Pseudomonas putida PP_1832 (Oxidase) [Q88LU5]

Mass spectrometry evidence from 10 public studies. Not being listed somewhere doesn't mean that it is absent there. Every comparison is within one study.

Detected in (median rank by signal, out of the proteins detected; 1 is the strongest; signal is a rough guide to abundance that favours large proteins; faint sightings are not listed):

- cultured cells  rank 1200 of 2100 (9 studies, middle half 1100 to 1400)

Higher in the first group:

- L-malate added to D-alanine vs D-alanine alone — engineered Pseudomonas putida KT2440 strain grown in M9 minimal medium — 2.4-fold (n=3)
- 24 h vs 8 h in tubes — Pseudomonas putida KT2440 engineered strain 2595 — 2-fold (n=3)
- acetate vs glucose as sole carbon source — rhamnolipid-producing Pseudomonas putida JAG1 (KT2440 derivative) cells grown in M9 mineral medium — 3.8-fold (n=5)

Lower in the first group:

- isoprenol vs no isoprenol — Pseudomonas putida KT2440 strain HGL0496 cultured in M9 glucose medium — 1.7-fold (n=3)
- CRISPRi PP_0368+PP_0812+PP_0813+PP_0815 vs control strain — Pseudomonas putida KT2440 CRISPRi strains engineered for isoprenol production — 9.1-fold (n=3)